**PC 28:1**

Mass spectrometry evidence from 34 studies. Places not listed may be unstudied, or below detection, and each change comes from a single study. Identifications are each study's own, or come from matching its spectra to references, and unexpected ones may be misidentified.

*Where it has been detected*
  blood serum (Homo sapiens)	5 studies
  blood plasma (Homo sapiens)	4 studies
  blood serum (Mus musculus)	2 studies
  liver (Mus musculus)	2 studies
  blood serum (Rattus norvegicus)	2 studies
  eggs (Aedes albopictus)	1 study
  blood serum (Bos taurus)	1 study
  HEK293 cells (Homo sapiens)	1 study
  Huh7 cells (Homo sapiens)	1 study
  Huh-7 Lok cells (Homo sapiens)	1 study
  melanoma xenograft tumor (Homo sapiens with Mus musculus)	1 study
  22Rv1 cells (Homo sapiens)	1 study
  induced pluripotent stem cells (Homo sapiens)	1 study
  pluripotent stem cells (Homo sapiens)	1 study
  definitive endoderm (Homo sapiens)	1 study
  anterior foregut endoderm (Homo sapiens)	1 study
  lung progenitor cells (Homo sapiens)	1 study
  A375 cells (Homo sapiens)	1 study
  HCT116 spheroids (Homo sapiens)	1 study
  HT-29 spheroids (Homo sapiens)	1 study
  feces (Homo sapiens)	1 study
  MIA PaCa-2 cells (Homo sapiens)	1 study
  foreskin fibroblasts (Homo sapiens with human cytomegalovirus)	1 study
  foreskin fibroblasts (Homo sapiens)	1 study
  umbilical vein endothelial cells (Homo sapiens)	1 study
  ARPE-19 cells (Homo sapiens)	1 study
  MRC-5 cells (Homo sapiens)	1 study
  MRC-9 cells (Homo sapiens)	1 study
  foreskin fibroblasts (Human betaherpesvirus 5)	1 study
  umbilical vein endothelial cells (Human betaherpesvirus 5)	1 study
  ARPE-19 cells (Human betaherpesvirus 5)	1 study
  MRC-5 cells (Human betaherpesvirus 5)	1 study
  MRC-9 cells (Human betaherpesvirus 5)	1 study
  kidney (Mus musculus)	1 study
  blood plasma (Mus musculus)	1 study
  spinal cord (Mus musculus)	1 study
  lung (Mus musculus)	1 study
  mPDAC1 cells (Mus musculus)	1 study
  pancreatic cancer cells (Mus musculus)	1 study
  blood serum (Oncorhynchus mykiss)	1 study
  blood plasma (Rattus norvegicus)	1 study
  distal colon (Rattus norvegicus)	1 study
  cultured cells (Saccharomyces cerevisiae)	1 study

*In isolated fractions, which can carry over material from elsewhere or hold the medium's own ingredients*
  endometrial mesenchymal stem cells, culture medium (Homo sapiens)	1 study
  skeletal muscle, mitochondria (Mus musculus)	1 study

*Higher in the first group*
  plasma of mice bearing A375 human melanoma xenografts | long-chain triglyceride ketogenic diet vs control diet | 1.5-fold (n=11)
  plasma of mice bearing A375 human melanoma xenografts | LCT-MCT ketogenic diet vs control diet | 1.6-fold (n=10)
  plasma of mice bearing WM3000 human melanoma xenografts | long-chain triglyceride ketogenic diet vs control diet | 1.7-fold (n=12)
  plasma of mice bearing WM3000 human melanoma xenografts | LCT-MCT ketogenic diet vs control diet | 2.2-fold (n=12); this study has 4 more such comparisons
  plasma of female mice with experimental autoimmune encephalomyelitis | lauric acid-rich diet vs normal chow, both with vehicle | 240-fold (n=9)
  human foreskin fibroblasts (HFF), confluent and serum-starved | HCMV infection (72 h) vs mock infection | 4.4-fold (n=10)
  human HCT 116 colorectal cancer spheroids | cerulenin (IC50, 48 h) vs control | 2.3-fold (n=5)
  KrasG12D; Trp53-null mouse pancreatic ductal adenocarcinoma cells (mPDAC1) cultured in RPMI-1640 | lipid-depleted vs lipid-replete serum, in RPMI | 6.5-fold (n=3)
  KrasG12D; Trp53-null mouse pancreatic ductal adenocarcinoma cells (mPDAC1) cultured in TIFM | lipid-depleted vs lipid-replete serum, in TIFM | 8.7-fold (n=3)
  KrasG12D; Trp53-null mouse pancreatic ductal adenocarcinoma cells (mPDAC1) cultured in TIFM supplemented with 1.149 mM arginine | lipid-depleted vs lipid-replete serum, in TIFM + arginine | 8.6-fold (n=3)

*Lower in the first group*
  plasma of obese postmenopausal breast cancer survivors on the Ornish diet weight-loss program | 1 month vs baseline on the Ornish diet | 3.2-fold (n=10)
  plasma of obese postmenopausal breast cancer survivors on the Ornish diet weight-loss program | 6 months vs baseline on the Ornish diet | 2.8-fold (n=10)
  mouse pancreatic ductal adenocarcinoma mPDAC1 cells cultured in tumor interstitial fluid medium (TIFM) | alpha-eleostearic acid (50 uM, 24 h) vs vehicle, in TIFM | 1.5-fold (n=3)
  mouse pancreatic ductal adenocarcinoma mPDAC1 cells cultured in TIFM supplemented with arginine (1.149 mM) | alpha-eleostearic acid (50 uM, 24 h) vs vehicle, in TIFM plus arginine | 1.8-fold (n=3)